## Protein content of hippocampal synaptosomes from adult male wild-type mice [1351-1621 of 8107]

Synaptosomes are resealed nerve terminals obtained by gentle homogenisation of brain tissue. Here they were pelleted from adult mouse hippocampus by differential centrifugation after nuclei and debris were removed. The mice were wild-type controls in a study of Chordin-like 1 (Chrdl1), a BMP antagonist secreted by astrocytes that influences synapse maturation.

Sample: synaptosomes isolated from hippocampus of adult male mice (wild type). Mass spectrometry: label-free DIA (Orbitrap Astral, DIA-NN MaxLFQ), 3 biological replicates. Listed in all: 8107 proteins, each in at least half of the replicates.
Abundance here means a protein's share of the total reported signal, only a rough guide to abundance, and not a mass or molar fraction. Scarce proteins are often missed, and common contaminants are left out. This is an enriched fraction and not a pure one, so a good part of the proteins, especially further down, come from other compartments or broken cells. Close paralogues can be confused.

| rank | gene name | description | share (ppm) | known location |
| --- | --- | --- | --- | --- |
| 1351 | Prps1 | Ribose-phosphate pyrophosphokinase 1 | 84 |  |
| 1352 | Psmd13 | 26S proteasome non-ATPase regulatory subunit 13 | 84 |  |
| 1353 | Gabbr1 | Gamma-aminobutyric acid type B receptor subunit 1 | 84 | cell membrane and postsynaptic cell membrane |
| 1354 | Kcnma1 | Calcium-activated potassium channel subunit alpha-1 | 84 | cell membrane |
| 1355 | Syncrip | Heterogeneous nuclear ribonucleoprotein Q | 84 | nucleus and nucleoplasm |
| 1356 | Rps12 | Small ribosomal subunit protein eS12 | 84 | nucleus and nucleolus |
| 1357 | G3bp2 | Ras GTPase-activating protein-binding protein 2 | 84 | cytoplasm and stress granule |
| 1358 | Specc1 | Cytospin-B | 84 | nucleus and membrane |
| 1359 | Arf6 | ADP-ribosylation factor 6 | 84 | cytoplasm and cytosol |
| 1360 | Ca4 | Carbonic anhydrase 4 | 84 | cell membrane |
| 1361 | Pck2 | Phosphoenolpyruvate carboxykinase [GTP], mitochondrial | 83 | mitochondrion |
| 1362 | Pip4k2a | Phosphatidylinositol 5-phosphate 4-kinase type-2 alpha | 83 | cell membrane and nucleus |
| 1363 | Acat2 | Acetyl-CoA acetyltransferase, cytosolic | 83 | cytoplasm and cytosol |
| 1364 | Caskin1 | Caskin-1 | 83 | cytoplasm |
| 1365 | Fus | RNA-binding protein FUS | 83 | nucleus |
| 1366 | Cdip1 | Cell death-inducing p53-target protein 1 | 83 | late endosome membrane and lysosome |
| 1367 | Rpl36 | Large ribosomal subunit protein eL36 | 83 | cytoplasm and cytosol |
| 1368 | Ttc7b | Tetratricopeptide repeat protein 7B | 83 | cytoplasm and cytosol |
| 1369 | Trappc8 |  | 83 |  |
| 1370 | Camk1d | Calcium/calmodulin-dependent protein kinase type 1D | 83 | cytoplasm and nucleus |
| 1371 | C1qb | Complement C1q subcomponent subunit B | 82 | secreted and cell surface |
| 1372 | Fgf12 | Fibroblast growth factor 12 | 82 | nucleus |
| 1373 | Tmed9 | Transmembrane emp24 domain-containing protein 9 | 82 | endoplasmic reticulum and Golgi |
| 1374 | Pgd | 6-phosphogluconate dehydrogenase, decarboxylating | 82 | cytoplasm |
| 1375 | Mras | Ras-related protein M-Ras | 82 | cell membrane |
| 1376 | Pitrm1 | Presequence protease, mitochondrial | 82 | mitochondrion |
| 1377 | Gas7 | Growth arrest-specific protein 7 | 82 | cytoplasm |
| 1378 | Kalrn | Kalirin | 81 | cytoplasm and cytoskeleton |
| 1379 | Faf2 | FAS-associated factor 2 | 81 | cytoplasm and lipid droplet |
| 1380 | Acox1 | Peroxisomal acyl-coenzyme A oxidase 1 | 81 | peroxisome |
| 1381 | Bcr | Breakpoint cluster region protein | 81 | postsynaptic density and cell projection |
| 1382 | Itgav | Integrin alpha-V | 81 | cell membrane and cell junction |
| 1383 | Ankib1 | Ankyrin repeat and IBR domain-containing protein 1 | 81 |  |
| 1384 | Cyfip1 | Cytoplasmic FMR1-interacting protein 1 | 81 | cytoplasm and perinuclear region |
| 1385 | Ndufaf4 | NADH dehydrogenase [ubiquinone] 1 alpha subcomplex assembly factor 4 | 81 | mitochondrion and membrane |
| 1386 | Cask | Peripheral plasma membrane protein CASK | 80 | nucleus and cytoplasm |
| 1387 | Sar1b | Small COPII coat GTPase SAR1B | 80 | endoplasmic reticulum and Golgi |
| 1388 | Vps18 | Vacuolar protein sorting-associated protein 18 homolog | 80 | late endosome membrane and lysosome |
| 1389 | Psmd2 | 26S proteasome non-ATPase regulatory subunit 2 | 80 |  |
| 1390 | Smpd3 | Sphingomyelin phosphodiesterase 3 | 80 | Golgi and cell membrane |
| 1391 | Mars1 | Methionine--tRNA ligase, cytoplasmic | 80 | cytoplasm and cytosol |
| 1392 | Gcat | 2-amino-3-ketobutyrate coenzyme A ligase, mitochondrial | 80 | mitochondrion and nucleus |
| 1393 | Pgp | Glycerol-3-phosphate phosphatase | 80 |  |
| 1394 | Rasgrf2 | Ras-specific guanine nucleotide-releasing factor 2 | 80 | cytoplasm and cell membrane |
| 1395 | Dync1i1 | Cytoplasmic dynein 1 intermediate chain 1 | 80 | cytoplasm and chromosome |
| 1396 | Frrs1l | DOMON domain-containing protein FRRS1L | 80 | cell membrane and synapse |
| 1397 | H1-2 | Histone H1.2 | 79 | nucleus and chromosome |
| 1398 | Lynx1 | Ly-6/neurotoxin-like protein 1 | 79 | cell membrane and cell projection |
| 1399 | Eif3b | Eukaryotic translation initiation factor 3 subunit B | 79 | cytoplasm and stress granule |
| 1400 | Tmx3 | Protein disulfide-isomerase TMX3 | 79 | endoplasmic reticulum |
| 1401 | Lcmt1 |  | 79 |  |
| 1402 | Cnksr2 | Connector enhancer of kinase suppressor of ras 2 | 79 | cytoplasm and membrane |
| 1403 | Acaa1a | 3-ketoacyl-CoA thiolase A, peroxisomal | 79 | peroxisome |
| 1404 | Macrod1 | ADP-ribose glycohydrolase MACROD1 | 79 | nucleus |
| 1405 | Psmd7 | 26S proteasome non-ATPase regulatory subunit 7 | 79 |  |
| 1406 | Ppp2r5c | Serine/threonine-protein phosphatase 2A 56 kDa regulatory subunit gamma isoform | 79 | nucleus and chromosome |
| 1407 | Hycc2 | Hyccin 2 | 79 | cytoplasm and cytosol |
| 1408 | Ipo7 | Importin-7 | 79 | cytoplasm and nucleus |
| 1409 | Mfn1 | Mitofusin-1 | 79 | mitochondrion |
| 1410 | Mccc1 | Methylcrotonoyl-CoA carboxylase subunit alpha, mitochondrial | 79 | mitochondrion |
| 1411 | Tmx2 | Thioredoxin-related transmembrane protein 2 | 79 | endoplasmic reticulum and mitochondrion |
| 1412 | Stxbp3 | Syntaxin-binding protein 3 | 78 | cytoplasm and cytosol |
| 1413 | Elob | Elongin-B | 78 | nucleus |
| 1414 | Rpl34 | Large ribosomal subunit protein eL34 | 78 | cytoplasm and cytosol |
| 1415 | C2cd2l | Phospholipid transfer protein C2CD2L | 78 | endoplasmic reticulum and cell membrane |
| 1416 | Ephb3 | Ephrin type-B receptor 3 | 78 | cell membrane and cell projection |
| 1417 | Hnrnpa3 | Heterogeneous nuclear ribonucleoprotein A3 | 78 | nucleus |
| 1418 | Pa2g4 | Proliferation-associated protein 2G4 | 78 | cytoplasm and nucleus |
| 1419 | Scyl2 | SCY1-like protein 2 | 77 | cytoplasmic vesicle and clathrin-coated vesicle |
| 1420 | Psma3 | Proteasome subunit alpha type-3 | 77 | cytoplasm and nucleus |
| 1421 | Gns | N-acetylglucosamine-6-sulfatase | 77 | lysosome |
| 1422 | Rras | Ras-related protein R-Ras | 77 | cell membrane |
| 1423 | Mecr | Enoyl-[acyl-carrier-protein] reductase, mitochondrial | 77 | mitochondrion |
| 1424 | Mmut | Methylmalonyl-CoA mutase, mitochondrial | 77 | mitochondrion and cytoplasm |
| 1425 | Itpa | Inosine triphosphate pyrophosphatase | 76 | cytoplasm |
| 1426 | Ap1m1 | AP-1 complex subunit mu-1 | 76 | Golgi and cytoplasmic vesicle |
| 1427 | Ech1 | Delta(3,5)-Delta(2,4)-dienoyl-CoA isomerase, mitochondrial | 76 | mitochondrion and peroxisome |
| 1428 | Timm13 | Mitochondrial import inner membrane translocase subunit Tim13 | 76 | mitochondrion |
| 1429 | Hmox2 | Heme oxygenase 2 | 76 | microsome membrane and endoplasmic reticulum |
| 1430 | Cdc37 | Hsp90 co-chaperone Cdc37 | 76 | cytoplasm |
| 1431 | Capn1 | Calpain-1 catalytic subunit | 76 | cytoplasm and cell membrane |
| 1432 | Ak5 | Adenylate kinase isoenzyme 5 | 76 | cytoplasm |
| 1433 | Slc7a8 | Large neutral amino acids transporter small subunit 2 | 76 | cell membrane and basolateral cell membrane |
| 1434 | Hexa | Beta-hexosaminidase subunit alpha | 76 | lysosome |
| 1435 | Cd82 | CD82 antigen | 75 | cell membrane and cytoplasmic vesicle |
| 1436 | Scamp3 | Secretory carrier-associated membrane protein 3 | 75 | membrane |
| 1437 | Ipo5 | Importin-5 | 75 | cytoplasm and nucleus |
| 1438 | Homer3 | Homer protein homolog 3 | 75 | cytoplasm and postsynaptic density |
| 1439 | Lgalsl | Galectin-related protein | 75 |  |
| 1440 | Pde4a | 3',5'-cyclic-AMP phosphodiesterase 4A | 75 | cytoplasm and cytosol |
| 1441 | Tom1 | Target of Myb1 membrane trafficking protein | 75 | cytoplasm and endosome membrane |
| 1442 | Sri | Sorcin | 75 | cytoplasm and sarcoplasmic reticulum membrane |
| 1443 | Pcyox1l | Prenylcysteine oxidase 1-like | 75 | secreted |
| 1444 | Mtx3 |  | 75 |  |
| 1445 | Hsd17b4 | Peroxisomal multifunctional enzyme type 2 | 75 | peroxisome |
| 1446 | Snx12 | Sorting nexin-12 | 75 | membrane |
| 1447 | Mlf2 | Myeloid leukemia factor 2 | 74 | cytoplasm and nucleus |
| 1448 | Rin1 | Ras and Rab interactor 1 | 74 | cytoplasm and membrane |
| 1449 | Exoc6b | Exocyst complex component 6B | 74 |  |
| 1450 | Myo1d | Unconventional myosin-Id | 74 | cytoplasm and perikaryon |
| 1451 | Hapln4 | Hyaluronan and proteoglycan link protein 4 | 74 | secreted and extracellular space |
| 1452 | Mpst | 3-mercaptopyruvate sulfurtransferase | 74 | cytoplasm and mitochondrion |
| 1453 | Vps51 | Vacuolar protein sorting-associated protein 51 homolog | 74 | Golgi and recycling endosome |
| 1454 | Stk39 | STE20/SPS1-related proline-alanine-rich protein kinase | 74 | cytoplasm and nucleus |
| 1455 | Pacsin2 | Protein kinase C and casein kinase substrate in neurons protein 2 | 74 | cytoplasm and cytoskeleton |
| 1456 | Arhgap39 | Rho GTPase-activating protein 39 | 74 | nucleus |
| 1457 | Fbxo41 | F-box only protein 41 | 74 |  |
| 1458 | Gak | Cyclin-G-associated kinase | 73 | cytoplasm and perinuclear region |
| 1459 | Sfpq | Splicing factor, proline- and glutamine-rich | 73 | nucleus and cytoplasm |
| 1460 | Ddt | D-dopachrome decarboxylase | 73 | cytoplasm |
| 1461 | Trim2 | Tripartite motif-containing protein 2 | 73 | cytoplasm |
| 1462 | Fkbp8 | Peptidyl-prolyl cis-trans isomerase FKBP8 | 73 | mitochondrion |
| 1463 | Cops4 | COP9 signalosome complex subunit 4 | 73 | cytoplasm and nucleus |
| 1464 | Comtd1 | Catechol O-methyltransferase domain-containing protein 1 | 73 | membrane |
| 1465 | Acadm | Medium-chain specific acyl-CoA dehydrogenase, mitochondrial | 73 | mitochondrion |
| 1466 | Ahcy | Adenosylhomocysteinase | 73 | cytoplasm and melanosome |
| 1467 | Gpr158 | Metabotropic glycine receptor | 73 | cell membrane and postsynaptic cell membrane |
| 1468 | Fyn | Tyrosine-protein kinase Fyn | 73 | cytoplasm and nucleus |
| 1469 | Dlgap2 | Disks large-associated protein 2 | 73 | cell membrane and postsynaptic density |
| 1470 | Ddx1 | ATP-dependent RNA helicase DDX1 | 73 | nucleus and cytoplasm |
| 1471 | Mapk8 | Mitogen-activated protein kinase 8 | 73 | cytoplasm and nucleus |
| 1472 | Por | NADPH--cytochrome P450 reductase | 73 | endoplasmic reticulum |
| 1473 | Ppm1h | Protein phosphatase 1H | 73 | nucleus and cytoplasm |
| 1474 | Ptpra | Receptor-type tyrosine-protein phosphatase alpha | 73 | cell membrane and cell junction |
| 1475 | Tmed2 | Transmembrane emp24 domain-containing protein 2 | 73 | cytoplasmic vesicle membrane and cytoplasmic vesicle |
| 1476 | Shank3 | SH3 and multiple ankyrin repeat domains protein 3 | 72 | cytoplasm and synapse |
| 1477 | Comt | Catechol O-methyltransferase | 72 | cytoplasm and cell membrane |
| 1478 | Tecpr1 | Tectonin beta-propeller repeat-containing protein 1 | 72 | cytoplasmic vesicle and autophagosome membrane |
| 1479 | Shisa6 | Protein shisa-6 | 72 | postsynaptic density membrane |
| 1480 | Spg7 | Mitochondrial inner membrane m-AAA protease component paraplegin | 72 | mitochondrion |
| 1481 | Mob4 | MOB-like protein phocein | 72 | cytoplasm and perinuclear region |
| 1482 | Reep2 | Receptor expression-enhancing protein 2 | 72 | membrane |
| 1483 | Gprin3 | G protein-regulated inducer of neurite outgrowth 3 | 72 |  |
| 1484 | Dgkb | Diacylglycerol kinase beta | 72 | postsynaptic cell membrane and cell membrane |
| 1485 | Adk | Adenosine kinase | 72 | nucleus and cytoplasm |
| 1486 | Nars2 | Asparaginyl-tRNA synthetase | 72 | mitochondrion |
| 1487 | Agpat1 | 1-acyl-sn-glycerol-3-phosphate acyltransferase alpha | 72 | endoplasmic reticulum |
| 1488 | Arsb | Arylsulfatase B | 72 | lysosome and cell surface |
| 1489 | Dnaja3 | DnaJ homolog subfamily A member 3, mitochondrial | 72 | mitochondrion and cytoplasm |
| 1490 | Astn1 | Astrotactin-1 | 72 | cell membrane and perikaryon |
| 1491 | Abcb7 | Iron-sulfur clusters transporter ABCB7, mitochondrial | 72 | mitochondrion |
| 1492 | Rpl9 | Large ribosomal subunit protein uL6 | 72 | cytoplasm |
| 1493 | Tiam1 | Rho guanine nucleotide exchange factor TIAM1 | 71 | cell junction and cell membrane |
| 1494 | Dtd1 | D-aminoacyl-tRNA deacylase 1 | 71 | nucleus and cytoplasm |
| 1495 | Ddx3y | ATP-dependent RNA helicase DDX3Y | 71 | cytoplasm and nucleus |
| 1496 | Inpp1 | Inositol polyphosphate 1-phosphatase | 71 |  |
| 1497 | Rps29 | Small ribosomal subunit protein uS14 | 71 | cytoplasm and cytosol |
| 1498 | Crat | Carnitine O-acetyltransferase | 71 | endoplasmic reticulum and peroxisome |
| 1499 | Ppfia3 | Liprin-alpha-3 | 71 | cytoplasm and cytoplasmic vesicle |
| 1500 | Gps1 | COP9 signalosome complex subunit 1 | 71 | cytoplasm and nucleus |
| 1501 | Timm29 | Mitochondrial import inner membrane translocase subunit Tim29 | 71 | mitochondrion |
| 1502 | Nedd4l | E3 ubiquitin-protein ligase NEDD4-like | 71 | cytoplasm and Golgi |
| 1503 | Ntrk2 | BDNF/NT-3 growth factors receptor | 71 | cell membrane and endosome membrane |
| 1504 | Slc16a1 | Monocarboxylate transporter 1 | 71 | cell membrane and basolateral cell membrane |
| 1505 | Ermn | Ermin | 71 | cytoplasm and cytoskeleton |
| 1506 | Sh3bgrl2 | SH3 domain-binding glutamic acid-rich-like protein 2 | 70 | nucleus |
| 1507 | Nampt | Nicotinamide phosphoribosyltransferase | 70 | nucleus and cytoplasm |
| 1508 | Tnc | Tenascin | 70 | secreted and extracellular space |
| 1509 | Srgap3 | SLIT-ROBO Rho GTPase-activating protein 3 | 70 |  |
| 1510 | Grm2 | Metabotropic glutamate receptor 2 | 70 | cell membrane and synapse |
| 1511 | Naca |  | 70 |  |
| 1512 | Vim | Vimentin | 70 | cytoplasm and cytoskeleton |
| 1513 | Ckap4 | Cytoskeleton-associated protein 4 | 70 | endoplasmic reticulum and cell membrane |
| 1514 | Copb2 | Coatomer subunit beta' | 70 | cytoplasm and cytosol |
| 1515 | Rps27 | Small ribosomal subunit protein eS27 | 70 | cytoplasm and nucleus |
| 1516 | Csnk1d | Casein kinase I isoform delta | 70 | cytoplasm and nucleus |
| 1517 | Pag1 | Phosphoprotein associated with glycosphingolipid-enriched microdomains 1 | 69 | cell membrane |
| 1518 | Tbc1d24 | TBC1 domain family member 24 | 69 | cell membrane and cytoplasm |
| 1519 | Rars1 | Arginine--tRNA ligase, cytoplasmic | 69 | cytoplasm and cytosol |
| 1520 | Capn5 | Calpain-5 | 69 |  |
| 1521 | Hdhd5 | Haloacid dehalogenase-like hydrolase domain-containing 5 | 69 |  |
| 1522 | Aco1 | Cytoplasmic aconitate hydratase | 69 | cytoplasm and cytosol |
| 1523 | Acsl1 | Long-chain-fatty-acid--CoA ligase 1 | 69 | mitochondrion and peroxisome |
| 1524 | Thnsl1 | Threonine synthase-like 1 | 69 |  |
| 1525 | Shmt2 | Serine hydroxymethyltransferase, mitochondrial | 69 | mitochondrion and cytoplasm |
| 1526 | Rdh14 | Retinol dehydrogenase 14 | 69 |  |
| 1527 | Mettl26 | Methyltransferase-like 26 | 69 |  |
| 1528 | Slc25a27 | Mitochondrial uncoupling protein 4 | 69 | mitochondrion and cell projection |
| 1529 | Bcs1l | Mitochondrial chaperone BCS1 | 69 | mitochondrion |
| 1530 | Pgam5 | Serine/threonine-protein phosphatase PGAM5, mitochondrial | 69 | mitochondrion |
| 1531 | Lamp1 | Lysosome-associated membrane glycoprotein 1 | 69 | lysosome and endosome membrane |
| 1532 | Gsk3a | Glycogen synthase kinase-3 alpha | 69 |  |
| 1533 | Timm22 | Mitochondrial import inner membrane translocase subunit Tim22 | 69 | mitochondrion |
| 1534 | Madd | MAP kinase-activating death domain protein | 69 | cell membrane and cytoplasm |
| 1535 | Cyth3 | Cytohesin-3 | 69 | cytoplasm and cytosol |
| 1536 | Fkbp3 | Peptidyl-prolyl cis-trans isomerase FKBP3 | 68 | nucleus |
| 1537 | Cops5 | COP9 signalosome complex subunit 5 | 68 | cytoplasm and cytosol |
| 1538 | Fau | Ubiquitin-like FUBI-ribosomal protein eS30 fusion protein | 68 | nucleus and cytoplasm |
| 1539 | Yars1 | Tyrosine--tRNA ligase, cytoplasmic | 68 | cytoplasm and nucleus |
| 1540 | Grpel1 | GrpE protein homolog 1, mitochondrial | 68 | mitochondrion |
| 1541 | Fbxl16 | F-box/LRR-repeat protein 16 | 68 |  |
| 1542 | Stam | Signal transducing adapter molecule 1 | 68 | cytoplasm and early endosome membrane |
| 1543 | Tfam | Transcription factor A, mitochondrial | 68 | mitochondrion and nucleus |
| 1544 | Scamp4 | Secretory carrier-associated membrane protein 4 | 68 | membrane |
| 1545 | Inpp4a | Inositol polyphosphate-4-phosphatase type I A | 68 | early endosome membrane and recycling endosome membrane |
| 1546 | Psmd12 | 26S proteasome non-ATPase regulatory subunit 12 | 68 |  |
| 1547 | Sptb | Spectrin beta chain, erythrocytic | 68 | cytoplasm and cytoskeleton |
| 1548 | Pdk1 | [Pyruvate dehydrogenase (acetyl-transferring)] kinase isozyme 1, mitochondrial | 68 | mitochondrion |
| 1549 | Dclk2 | Serine/threonine-protein kinase DCLK2 | 68 | cytoplasm and cytoskeleton |
| 1550 | Cstb | Cystatin-B | 68 | cytoplasm |
| 1551 | Cops7a | COP9 signalosome complex subunit 7a | 68 | cytoplasm and nucleus |
| 1552 | Mrpl17 | Large ribosomal subunit protein bL17m | 68 | mitochondrion |
| 1553 | Msn | Moesin | 67 | cell membrane and cytoplasm |
| 1554 | Camk4 | Calcium/calmodulin-dependent protein kinase type IV | 67 | cytoplasm and nucleus |
| 1555 | Gria4 | Glutamate receptor 4 | 67 | cell membrane and postsynaptic cell membrane |
| 1556 | Glrx3 | Glutaredoxin-3 | 67 | cytoplasm and cytosol |
| 1557 | Dgke | Diacylglycerol kinase epsilon | 67 | membrane and cytoplasm |
| 1558 | Acadvl | Very long-chain specific acyl-CoA dehydrogenase, mitochondrial | 67 | mitochondrion |
| 1559 | H1-4 | Histone H1.4 | 67 | nucleus and chromosome |
| 1560 | Lrpap1 | Alpha-2-macroglobulin receptor-associated protein | 67 | rough endoplasmic reticulum lumen and endoplasmic reticulum |
| 1561 | Adcyap1r1 | Pituitary adenylate cyclase-activating polypeptide type I receptor | 67 | cell membrane |
| 1562 | Hsd17b8 | (3R)-3-hydroxyacyl-CoA dehydrogenase | 67 | mitochondrion |
| 1563 | Psmc6 | 26S proteasome regulatory subunit 10B | 67 | cytoplasm and nucleus |
| 1564 | Tjp2 | Tight junction protein 2 | 67 | cell junction and adherens junction |
| 1565 | Nt5c3a | Cytosolic 5'-nucleotidase 3A | 67 | cytoplasm |
| 1566 | Cpt1c | Palmitoyl thioesterase CPT1C | 67 | synapse and cell projection |
| 1567 | Vars2 | Valine--tRNA ligase, mitochondrial | 66 | mitochondrion |
| 1568 | Gfus | GDP-L-fucose synthase | 66 |  |
| 1569 | Nono | Non-POU domain-containing octamer-binding protein | 66 | nucleus and nucleolus |
| 1570 | Hnrnpu | Heterogeneous nuclear ribonucleoprotein U | 66 | nucleus and chromosome |
| 1571 | Dhrs1 | Dehydrogenase/reductase SDR family member 1 | 66 | endoplasmic reticulum |
| 1572 | Ppm1l | Protein phosphatase 1L | 66 | membrane |
| 1573 | Myl9 | Myosin regulatory light polypeptide 9 | 66 | cytoplasm and cytoskeleton |
| 1574 | Dlgap3 | Disks large-associated protein 3 | 66 | cell membrane and postsynaptic density |
| 1575 | Bcl2l13 | Bcl-2-like protein 13 | 66 | mitochondrion |
| 1576 | Dmd | Dystrophin | 66 | cell membrane and sarcolemma |
| 1577 | Aars1 | Alanine--tRNA ligase, cytoplasmic | 66 | cytoplasm and nucleus |
| 1578 | Cacybp | Calcyclin-binding protein | 66 | nucleus and cytoplasm |
| 1579 | Nfs1 | Cysteine desulfurase | 66 | mitochondrion |
| 1580 | Psmc1 | 26S proteasome regulatory subunit 4 | 66 | cytoplasm and nucleus |
| 1581 | Sipa1l1 | Signal-induced proliferation-associated 1-like protein 1 | 65 | cytoplasm and cytoskeleton |
| 1582 | Gprc5b | G-protein coupled receptor family C group 5 member B | 65 | cell membrane and cytoplasmic vesicle membrane |
| 1583 | Ptges2 | Prostaglandin E synthase 2 | 65 | Golgi and nucleus |
| 1584 | Gatb | Glutamyl-tRNA(Gln) amidotransferase subunit B, mitochondrial | 65 | mitochondrion |
| 1585 | Slc25a20 | Mitochondrial carnitine/acylcarnitine carrier protein | 65 | mitochondrion |
| 1586 | Rbbp9 | Serine hydrolase RBBP9 | 65 |  |
| 1587 | Tmod1 | Tropomodulin-1 | 65 | cytoplasm and cytoskeleton |
| 1588 | Rdx | Radixin | 65 | cell membrane and cytoplasm |
| 1589 | Rad23b | UV excision repair protein RAD23 homolog B | 65 | nucleus and cytoplasm |
| 1590 | Mms19 | MMS19 nucleotide excision repair protein homolog | 65 | nucleus and cytoplasm |
| 1591 | Rasal2 |  | 65 |  |
| 1592 | C1qc | Complement C1q subcomponent subunit C | 65 | secreted and cell surface |
| 1593 | Asl | Argininosuccinate lyase | 64 |  |
| 1594 | Rpl30 | Large ribosomal subunit protein eL30 | 64 | cytoplasm |
| 1595 | Fahd1 | Oxaloacetate tautomerase FAHD1, mitochondrial | 64 | mitochondrion and cytoplasm |
| 1596 | Rras2 | Ras-related protein R-Ras2 | 64 | cell membrane and Golgi |
| 1597 | Pex5l | PEX5-related protein | 64 | cytoplasm and membrane |
| 1598 | Hmgcl | Hydroxymethylglutaryl-CoA lyase, mitochondrial | 64 | mitochondrion and peroxisome |
| 1599 | Traf3 | TNF receptor-associated factor 3 | 64 | cytoplasm and endosome |
| 1600 | Uqcr11 | Cytochrome b-c1 complex subunit 10 | 64 | mitochondrion |
| 1601 | Farsa | Phenylalanine--tRNA ligase alpha subunit | 64 | cytoplasm |
| 1602 | Psd | PH and SEC7 domain-containing protein 1 | 64 | cell membrane and cell projection |
| 1603 | Ppme1 | Protein phosphatase methylesterase 1 | 64 |  |
| 1604 | Aifm3 | Apoptosis-inducing factor 3 | 64 | mitochondrion |
| 1605 | Ppp2r2c | Serine/threonine-protein phosphatase 2A 55 kDa regulatory subunit B gamma isoform | 64 |  |
| 1606 | Pde1a | Dual specificity calcium/calmodulin-dependent 3',5'-cyclic nucleotide phosphodiesterase 1A | 64 | cell projection and cilium |
| 1607 | Cadps2 | Calcium-dependent secretion activator 2 | 64 | cytoplasmic vesicle membrane and synapse |
| 1608 | Fmnl1 | Formin-like protein 1 | 64 | cytoplasm and cell membrane |
| 1609 | Cst3 | Cystatin-C | 64 | secreted |
| 1610 | Pkp4 | Plakophilin-4 | 64 | cell junction and desmosome |
| 1611 | Hnrnph1 | Heterogeneous nuclear ribonucleoprotein H | 64 | nucleus and nucleoplasm |
| 1612 | Uvrag | UV radiation resistance-associated protein | 63 | late endosome and lysosome |
| 1613 | Pycr3 | Pyrroline-5-carboxylate reductase 3 | 63 | cytoplasm |
| 1614 | Psmb7 | Proteasome subunit beta type-7 | 63 | cytoplasm and nucleus |
| 1615 | Mtfr1l | Mitochondrial fission regulator 1-like | 63 | mitochondrion |
| 1616 | Gnl1 | Guanine nucleotide-binding protein-like 1 | 63 |  |
| 1617 | Micos13 | MICOS complex subunit MIC13 | 63 | mitochondrion |
| 1618 | Emc1 | ER membrane protein complex subunit 1 | 63 | endoplasmic reticulum |
| 1619 | Cpne7 | Copine-7 | 63 | cytoplasm and nucleus |
| 1620 | Cacnb4 | Voltage-dependent L-type calcium channel subunit beta-4 | 63 |  |
| 1621 | Gsn | Gelsolin | 63 | cytoplasm and cytoskeleton |